Prefoldin subunit 6 (PFDN6) in Homo sapiens (entries 1 to 296 of 890)

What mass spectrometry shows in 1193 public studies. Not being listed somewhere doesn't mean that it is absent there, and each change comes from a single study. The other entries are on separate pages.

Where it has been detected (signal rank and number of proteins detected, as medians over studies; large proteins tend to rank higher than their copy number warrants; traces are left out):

* placental villi — rank 180 of 3200 (1 study)
* SK-N-BE(2)-C cells — rank 340 of 4700 (1 study)
* HCC1937 cells — rank 330 of 4100 (1 study)
* placental villi (Homo sapiens with Zika virus) — rank 300 of 3200 (1 study)
* HEK293A cells — rank 350 of 4400 (1 study)
* iPSC-derived dopaminergic neurons — rank 500 of 8800 (1 study)
* SEM cells — rank 490 of 8100 (1 study)
* SW1990 cells — rank 460 of 7000 (1 study)
* mammary xenograft tumor (Homo sapiens with Mus musculus) — rank 520 of 8100 (1 study)
* double-positive cells — rank 440 of 5800 (1 study)
* NCI-H929 cells — rank 540 of 8500 (1 study)
* MDA-MB-415 cells — rank 390 of 4000 (1 study)
* HGEK-16 gingival keratinocytes (Homo sapiens with Aggregatibacter actinomycetemcomitans) — rank 360 of 3300 (1 study)
* telencephalic organoids — rank 480 of 5900 (1 study)
* neurons — rank 480 of 5800 (1 study)
* leukemic stem/progenitor cells — rank 570 of 7800 (1 study)
* mobilized peripheral blood CD34+ cells — rank 590 of 8300 (1 study)
* iPSC-derived midbrain progenitor cells — rank 550 of 6700 (1 study)
* 143B cells — rank 460 of 4500 (1 study)
* cholangiocytes — rank 590 of 7500 (1 study)
* stem cell-derived islets — rank 480 of 4700 (1 study)
* QBI-293 cells — rank 600 of 7000 (1 study)
* H441 cells — rank 620 of 7600 (3 studies, 600 to 2900)
* melanoma tumor — rank 390 of 2700 (1 study)
* OPM-2 cells — rank 680 of 8100 (1 study)
* MCF7 and T47D cells — rank 650 of 7400 (1 study)
* H1299 cells — rank 650 of 7300 (3 studies, 630 to 1900)
* OVCAR-3 cells — rank 650 of 7300 (3 studies, 500 to 3600)
* iPSC-derived midbrain dopaminergic neurons — rank 640 of 6800 (2 studies, 630 to 660)
* brain endothelial cells — rank 740 of 8500 (1 study)
* lymphoma cell lines — rank 780 of 9100 (1 study)
* VL-17A cells — rank 640 of 6100 (1 study)
* BeWo b30 cells — rank 520 of 4000 (1 study)
* PANC-1 and stellate cell co-culture — rank 390 of 2200 (1 study)
* Flp-In 293 cells — rank 740 of 7700 (1 study)
* T24 cells — rank 640 of 5700 (3 studies, 640 to 1400)
* CD4+ T cells — rank 740 of 7700 (3 studies, 580 to 3600)
* colon organoids — rank 590 of 4800 (2 studies, 42 to 1100)
* AMO-1 cells — rank 540 of 3900 (2 studies, 300 to 780)
* MM.1S cells — rank 660 of 5900 (7 studies, 470 to 1500)
* neural progenitor cells — rank 650 of 5700 (5 studies, 510 to 1600)
* LNCaP AI cells — rank 720 of 6700 (1 study)
* vertebra — rank 660 of 5700 (1 study)
* HGEK-16 gingival keratinocytes (Homo sapiens with Aggregatibacter aphrophilus) — rank 510 of 3300 (1 study)
* kidney endothelial cells — rank 820 of 8500 (1 study)
* brain organoids (Homo sapiens with Oropouche virus) — rank 650 of 5200 (1 study)
* lung endothelial cells — rank 840 of 8500 (1 study)
* cardiac endothelial cells — rank 840 of 8400 (1 study)
* liver endothelial cells — rank 840 of 8400 (1 study)
* differentiated neural progenitor cells — rank 710 of 5900 (1 study)
* OCI cells — rank 500 of 2900 (1 study)
* JJN-3 cells — rank 860 of 8400 (1 study)
* skin organoid epidermis — rank 800 of 7100 (1 study)
* H1792 cells — rank 520 of 2900 (1 study)
* UM-UC-3 cells — rank 690 of 5200 (1 study)
* SeAx cells — rank 570 of 3500 (1 study)
* MD55A3 cells — rank 850 of 7700 (1 study)
* hTERT RPE-1 cells — rank 820 of 7100 (3 studies, 780 to 1200)
* endothelial colony forming cells — rank 890 of 8300 (1 study)
* COR-L24 cells — rank 900 of 8500 (1 study)
* Jurkat cells — rank 740 of 5600 (19 studies, middle half 620 to 1200)
* LPS141 cells — rank 800 of 6600 (1 study)
* Ewing sarcoma cells — rank 850 of 7300 (1 study)
* A2780 cells — rank 780 of 6100 (4 studies, 370 to 1500)
* T-REx-293 cells — rank 840 of 7100 (2 studies, 690 to 990)
* WM239A cells — rank 850 of 7200 (1 study)
* NCI-H23 cells — rank 780 of 6100 (2 studies, 600 to 960)
* HEK293 Flp-In cells — rank 920 of 8400 (1 study)
* Kasumi-1 cells — rank 680 of 4500 (3 studies, 430 to 1400)
* blood outgrowth endothelial cells — rank 930 of 8300 (1 study)
* HUVEC — rank 830 of 6500 (5 studies, 720 to 1400)
* dermal microvascular endothelial cells — rank 840 of 6700 (2 studies, 570 to 1100)
* SK-MEL-2 cells — rank 840 of 6600 (1 study)
* B-ALL cells — rank 440 of 1800 (1 study)
* SK-N-BE(2) cells — rank 850 of 6600 (2 studies, 290 to 1400)
* Panc-1 cells — rank 790 of 5600 (8 studies, middle half 620 to 850)
* A375R cells — rank 790 of 5600 (1 study)
* vertebra bone marrow — rank 790 of 5400 (1 study)
* UT-7 cells — rank 820 of 5900 (1 study)
* HGEK-16 gingival keratinocytes — rank 600 of 3100 (1 study)
* HUVEC-CS cells — rank 840 of 5900 (1 study)
* HGEK-16 gingival keratinocytes (Homo sapiens with Aggregatibacter aphrophilus with Aggregatibacter actinomycetemcomitans) — rank 630 of 3300 (1 study)
* SU-DIPGXIII cells — rank 560 of 2600 (1 study)
* LP-1 cells — rank 1000 of 8100 (1 study)
* SKM-1 cells — rank 860 of 6000 (1 study)
* LUHMES cells — rank 770 of 4700 (2 studies, 500 to 1000)
* blastocyst — rank 860 of 5800 (1 study)
* low-grade serous ovarian carcinoma cell lines — rank 840 of 5500 (1 study)
* OKF6/TERT1 cells — rank 730 of 4100 (1 study)
* Panc 10.05 cells — rank 850 of 5500 (1 study)
* aortic smooth muscle cells — rank 830 of 5300 (1 study)
* iPSC-derived neuronal cells — rank 1000 of 7600 (1 study)
* K562 cells — rank 900 of 6000 (20 studies, middle half 760 to 1400)
* H9 embryonic stem cells — rank 780 of 4600 (1 study)
* WaGa cells (Homo sapiens with Merkel cell polyomavirus) — rank 750 of 4200 (1 study)
* neural stem cells — rank 1100 of 8400 (2 studies, 850 to 1300)
* stratum corneum — rank 690 of 3500 (1 study)
* jejunal enteroids — rank 960 of 6700 (1 study)
* HaCaT cells (Homo sapiens with Human alphaherpesvirus 1) — rank 890 of 5800 (1 study)
* HT-29 cells — rank 1000 of 7500 (5 studies, 770 to 1200)
* HEK293 cells — rank 910 of 5900 (46 studies, middle half 790 to 1300)
* RD cells — rank 1000 of 7700 (2 studies, 850 to 1200)
* PL-21 cells — rank 890 of 5700 (1 study)
* teratoma — rank 700 of 3400 (1 study)
* cancer cell lines — rank 1000 of 6900 (2 studies, 750 to 1200)
* A375 cells — rank 930 of 5900 (14 studies, middle half 750 to 1600)
* diffuse intrinsic pontine glioma cells — rank 620 of 2600 (1 study)
* OCI-AML2 cells — rank 890 of 5200 (2 studies, 690 to 1100)
* hESC-derived organoids — rank 1000 of 7200 (1 study)
* PC-3 cells — rank 1000 of 6600 (8 studies, middle half 660 to 1400)
* GSC456 glioblastoma stem cells — rank 1000 of 7000 (1 study)
* U1 cells (Homo sapiens with Human immunodeficiency virus 1) — rank 1000 of 6400 (1 study)
* lung adenocarcinoma cells — rank 1100 of 7100 (2 studies, 490 to 1600)
* NCI-H2030 cells — rank 940 of 5600 (2 studies, 740 to 1100)
* PLB-985 cells — rank 970 of 5900 (1 study)
* NCI-H660 cells — rank 1200 of 9500 (1 study)
* EBC-1 cells — rank 910 of 5000 (2 studies, 870 to 960)
* U2OS cells — rank 1000 of 5900 (16 studies, middle half 820 to 1500)
* 1BR3-hTERT cells — rank 1100 of 7400 (1 study)
* PeTa cells — rank 790 of 3700 (1 study)
* SK-BR-3 cells — rank 980 of 5600 (3 studies, 220 to 1800)
* Calu-3 cells (Homo sapiens with Severe acute respiratory syndrome coronavirus 2) — rank 1100 of 7400 (3 studies, 1100 to 4400)
* MM6 cells — rank 1000 of 5900 (1 study)
* neutrophils — rank 810 of 3800 (2 studies, 390 to 1200)
* imBMEP-A cells — rank 790 of 3500 (1 study)
* triple-negative breast cancer cells — rank 640 of 2300 (1 study)
* EA.hy926 cells — rank 1200 of 7900 (2 studies)
* kidney organoids — rank 800 of 3500 (1 study)
* RCC4 cells — rank 1100 of 6300 (1 study)
* LM2 cells — rank 1200 of 7400 (1 study)
* HD-MB03 cells — rank 890 of 4300 (2 studies, 740 to 1000)
* iPSC-derived neural cells — rank 1200 of 8300 (1 study)
* 2-cell embryo — rank 1100 of 6100 (1 study)
* T-ALL cells — rank 950 of 4800 (2 studies, 470 to 1400)
* OCI-AML5 cells — rank 1100 of 5900 (1 study)
* MV4-11 cells — rank 1100 of 6300 (6 studies, 480 to 1500)
* induced neurons — rank 1100 of 5900 (5 studies, 600 to 1900)
* RPMI-8226 cells — rank 960 of 4900 (3 studies, 720 to 1600)
* SKOV3-IP1 cells — rank 1100 of 6300 (1 study)
* HMy2.C1R cells — rank 1200 of 7700 (1 study)
* glioblastoma cells — rank 1100 of 6400 (5 studies, 940 to 1500)
* cortical neurons — rank 640 of 2200 (1 study)
* melanoma — rank 1200 of 7300 (3 studies, 810 to 1400)
* SIG-M5 cells — rank 1100 of 5800 (1 study)
* SF188 cells — rank 730 of 2800 (1 study)
* Huh7 xenograft tumor (Homo sapiens with Mus musculus) — rank 920 of 4400 (1 study)
* T2 cells — rank 960 of 4700 (1 study)
* induced pluripotent stem cells — rank 1200 of 7200 (19 studies, middle half 920 to 1700)
* HEL92.1.7 cells — rank 1100 of 5800 (1 study)
* SET-2 cells — rank 1100 of 5900 (1 study)
* dorsolateral prefrontal cortex — rank 750 of 2800 (1 study)
* HCT-15 cells — rank 1100 of 5900 (2 studies, 180 to 2000)
* MDA-MB-436 cells — rank 570 of 1600 (1 study)
* OVCAR-8 cells — rank 1100 of 6000 (3 studies, 770 to 2300)
* OMM2.5 cells — rank 820 of 3400 (1 study)
* THP-1 macrophages — rank 1000 of 5200 (8 studies, middle half 640 to 1600)
* RS4;11 cells — rank 1100 of 5800 (1 study)
* KGN cells — rank 920 of 4100 (3 studies, 910 to 1500)
* Mono-Mac-6 cells — rank 1100 of 6000 (1 study)
* H460 cells — rank 1000 of 4800 (2 studies, 910 to 1100)
* mesenchymal stem cells — rank 1100 of 6300 (3 studies, 850 to 2100)
* brainstem organoids — rank 800 of 3000 (1 study)
* iPSC-derived cardiomyocytes — rank 1100 of 6100 (6 studies, 890 to 2300)
* luminal progenitor cells — rank 1100 of 5800 (1 study)
* PL45 cells — rank 720 of 2500 (1 study)
* TT cells — rank 1300 of 8100 (1 study)
* ME-1 cells — rank 1100 of 5800 (1 study)
* MEG-01 cells — rank 1200 of 7300 (2 studies, 1100 to 1400)
* GAMG cells — rank 1200 of 7000 (2 studies, 980 to 1500)
* Burkitt lymphoma tumor — rank 1000 of 4900 (1 study)
* bone marrow mesenchymal progenitor cells — rank 870 of 3500 (1 study)
* HT-1080 cells — rank 1200 of 6600 (4 studies, 840 to 2200)
* MOLT-4 cells — rank 1100 of 5600 (2 studies, 950 to 1300)
* SH-SY5Y cells — rank 1300 of 7100 (13 studies, middle half 770 to 1700)
* AsPC-1 cells — rank 950 of 4000 (3 studies, 680 to 1100)
* U937 cells — rank 1100 of 5400 (6 studies, 430 to 1400)
* U251 cells — rank 1100 of 5400 (3 studies, 680 to 1200)
* Ramos cells — rank 1000 of 4500 (5 studies, 720 to 1400)
* N/TERT keratinocytes — rank 1000 of 4700 (1 study)
* BT-20 cells — rank 1200 of 6000 (2 studies, 460 to 1900)
* SNU-C5 cells — rank 1400 of 8000 (1 study)
* NB4 cells — rank 1100 of 4900 (2 studies, 1000 to 1100)
* SNU-C5 cells (Homo sapiens with Escherichia coli) — rank 1400 of 9100 (1 study)
* MKL-1 cells (Homo sapiens with Merkel cell polyomavirus) — rank 950 of 3900 (1 study)
* RPE1 cells — rank 940 of 3800 (4 studies, 700 to 1100)
* tumor — rank 1200 of 6200 (1 study)
* epidermis of skin equivalent — rank 930 of 3700 (1 study)
* MDA-MB-231 cells — rank 1000 of 4500 (33 studies, middle half 890 to 1200)
* HMC3 cells — rank 1400 of 8100 (2 studies, 1300 to 1500)
* A549 cells (Homo sapiens with Simian adenovirus Y25 with Severe acute respiratory syndrome coronavirus 2) — rank 1200 of 6400 (1 study)
* NB1 cells — rank 1400 of 8300 (2 studies, 730 to 2100)
* cultured cancer cells — rank 1400 of 8300 (1 study)
* HFF-1 cells — rank 1200 of 5400 (3 studies, 680 to 1300)
* lentoid bodies — rank 1500 of 8700 (1 study)
* colon cancer cells — rank 1200 of 6100 (1 study)
* MCF-7 cells — rank 1100 of 4600 (31 studies, middle half 730 to 1300)
* HMEC-1 cells — rank 910 of 3300 (1 study)
* JHOC-5 cells — rank 1300 of 6900 (2 studies, 1300 to 1400)
* HFFF-TERT fibroblasts (Homo sapiens with human cytomegalovirus) — rank 1200 of 5800 (1 study)
* KG-1 cells — rank 1200 of 6000 (1 study)
* MOLM-13 cells — rank 1200 of 5800 (3 studies, 850 to 1700)
* Huh7 cells — rank 1300 of 7200 (11 studies, middle half 960 to 3000)
* AC16 cells — rank 1300 of 6500 (2 studies, 1200 to 1300)
* U-87 MG cells — rank 1100 of 5200 (4 studies, 730 to 2000)
* iPSC-derived cardiomyocyte differentiation culture — rank 1100 of 4400 (1 study)
* germinal vesicle oocytes — rank 1200 of 6000 (1 study)
* EOL-1 cells — rank 1200 of 5900 (1 study)
* A1847 cells — rank 1100 of 4400 (1 study)
* LS1034 cells — rank 1400 of 7900 (1 study)
* dermal fibroblasts — rank 1200 of 5300 (8 studies)
* frontal lobe — rank 870 of 3000 (1 study)
* RKO cells — rank 1200 of 5900 (7 studies, 940 to 1700)
* NT2-D1 cells — rank 1100 of 4800 (1 study)
* DAOY cells — rank 1200 of 5900 (2 studies, 650 to 1800)
* SD-1 cells — rank 1200 of 5700 (1 study)
* HEK293T cells — rank 1100 of 4900 (43 studies, middle half 860 to 1500)
* HaCaT cells — rank 810 of 2500 (9 studies, middle half 750 to 900)
* A549 cells — rank 1300 of 6300 (26 studies, middle half 1200 to 2200)
* inner foreskin — rank 390 of 580 (1 study)
* THP-1 cells — rank 1100 of 4400 (15 studies, middle half 850 to 1200)
* PSN1 cells — rank 1500 of 8900 (1 study)
* NCI-H1650 cells — rank 950 of 3300 (1 study)
* head and neck squamous cell carcinoma tumor — rank 1600 of 9200 (1 study)
* nasal mucosa — rank 1000 of 4000 (1 study)
* HAP1 cells — rank 1400 of 7000 (12 studies, middle half 830 to 2400)
* HEL cells — rank 1200 of 5500 (1 study)
* H1975 cells — rank 920 of 3000 (1 study)
* keratinocytes — rank 1100 of 4200 (5 studies, 920 to 1800)
* bone marrow reticulocytes — rank 700 of 1700 (1 study)
* SNU-475 cells — rank 540 of 1000 (1 study)
* RC-K8 cells — rank 1500 of 7800 (1 study)
* coronary artery — rank 500 of 880 (1 study)
* ovarian tumor — rank 1400 of 7300 (3 studies, 860 to 2300)
* glioma stem cells — rank 1600 of 8500 (2 studies, 470 to 2600)
* medulloblastoma — rank 1500 of 7700 (2 studies, 1200 to 1800)
* coronary artery endothelial cells — rank 1100 of 3900 (4 studies, 230 to 1700)
* outer foreskin — rank 420 of 600 (1 study)
* chronic lymphocytic leukemia cells — rank 1100 of 4000 (2 studies, 800 to 1400)
* stem cell-derived cerebral organoids — rank 1300 of 5600 (1 study)
* intrahepatic cholangiocarcinoma cell lines — rank 880 of 2700 (1 study)
* T47D cells — rank 1100 of 4300 (8 studies, middle half 1000 to 1400)
* dental pulp stem cells — rank 1100 of 4400 (1 study)
* NALM-6 cells — rank 1500 of 8100 (1 study)
* OCI-AML3 cells — rank 1100 of 4300 (3 studies, 820 to 1200)
* aortic endothelial cells — rank 1300 of 6100 (2 studies, 720 to 2000)
* 22Rv1 cells — rank 1200 of 5100 (8 studies, middle half 720 to 1800)
* JeKo-1 cells — rank 1300 of 5500 (1 study)
* induced hepatocytes — rank 1300 of 5900 (1 study)
* substantia nigra — rank 1200 of 4800 (3 studies, 660 to 1200)
* THP-1 cells (Homo sapiens with Mycobacterium marinum) — rank 950 of 3100 (1 study)
* CD34+ hematopoietic stem/progenitor cells — rank 1400 of 7000 (1 study)
* OVSAHO cells — rank 1200 of 5000 (1 study)
* synovial membrane — rank 1400 of 7000 (1 study)
* HPAF-II cells — rank 1100 of 3800 (2 studies, 1000 to 1100)
* intestine — rank 810 of 2200 (1 study)
* reticulocytes — rank 590 of 1200 (1 study)
* ES-2 cells — rank 1200 of 4800 (1 study)
* 786-O cells — rank 760 of 1900 (2 studies, 730 to 790)
* neuroblastoma cells — rank 690 of 1600 (3 studies, 510 to 1100)
* fibroblasts (Homo sapiens with Murine respirovirus) — rank 1500 of 7300 (1 study)
* IMR-32 cells — rank 990 of 3200 (1 study)
* H1688 cells — rank 820 of 2200 (1 study)
* activated CD4+ T cells — rank 1000 of 3400 (1 study)
* SW480 cells — rank 1400 of 6700 (8 studies, middle half 1200 to 2000)
* parietal cortex — rank 1100 of 3700 (1 study)
* HCT116 cells — rank 1300 of 5100 (34 studies, middle half 1000 to 1800)
* KG-1a cells — rank 1400 of 6000 (1 study)
* iPSC-derived myoblasts — rank 1300 of 5700 (1 study)
* pelvis — rank 1300 of 5400 (1 study)
* umbilical vein endothelial cells — rank 1300 of 5400 (5 studies, 960 to 1800)
* embryonic stem cells — rank 1500 of 7200 (5 studies, 540 to 3200)
* pancreatic tumor — rank 1600 of 7600 (3 studies, 1400 to 2200)
* pancreatic cancer cell lines — rank 1100 of 3500 (1 study)
* microglia — rank 1500 of 7200 (1 study)
* prefrontal cortex — rank 1300 of 5100 (2 studies, 630 to 1900)
* HepG2 cells — rank 1500 of 6400 (18 studies, middle half 1100 to 2100)
* skull — rank 1200 of 4200 (2 studies, 890 to 1500)
* Hs 766T cells — rank 890 of 2400 (2 studies, 840 to 930)
* RPTEC/TERT1 cells — rank 1000 of 3300 (2 studies, 980 to 1100)
* induced regulatory T cells — rank 1100 of 3500 (1 study)
* SK-OV-3 cells — rank 1100 of 3400 (6 studies, 64 to 2000)
* gastric cancer cell lines — rank 1600 of 7500 (1 study)
* right atrium — rank 1300 of 5200 (2 studies)
* neural retina — rank 520 of 810 (1 study)
* HL-60 cells — rank 1200 of 4600 (6 studies, 490 to 3200)
* brain microvascular endothelial cells — rank 1300 of 4900 (5 studies, 860 to 1400)
* iPSC-derived retinal pigment epithelium — rank 1600 of 7600 (1 study)
* A431 cells — rank 1400 of 6200 (4 studies, 570 to 3300)
* heart left ventricle — rank 1400 of 5500 (3 studies, 1100 to 1600)
* testis — rank 1400 of 5700 (1 study)
* iPS cells — rank 1100 of 3800 (4 studies, 860 to 1600)
* AML cells — rank 1400 of 5800 (4 studies, 720 to 3500)
* HPNE cells — rank 1300 of 4900 (1 study)
* SUM159PT cells — rank 1400 of 5600 (4 studies, 780 to 1900)
* MRC-5 cells — rank 1300 of 4700 (2 studies, 880 to 1600)
* DLD-1 cells — rank 1200 of 4200 (8 studies, middle half 940 to 1600)